== I79_015757 – Chromatin assembly factor 1 subunit B in Cricetulus griseus [G3HXM9] ==

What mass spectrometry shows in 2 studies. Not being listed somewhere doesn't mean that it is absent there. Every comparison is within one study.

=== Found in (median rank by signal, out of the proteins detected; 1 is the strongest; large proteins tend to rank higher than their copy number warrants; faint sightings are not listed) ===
CHO-K1GS cells | no. 2000 of 4700 (1 study)
CHO-K1 cells | no. 2400 of 5500 (1 study)

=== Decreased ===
non-antibody-producing CHO-K1GS cells grown in shake-flask culture | stationary phase (168 h) vs exponential growth phase (96 h) | 2.3× (n=4)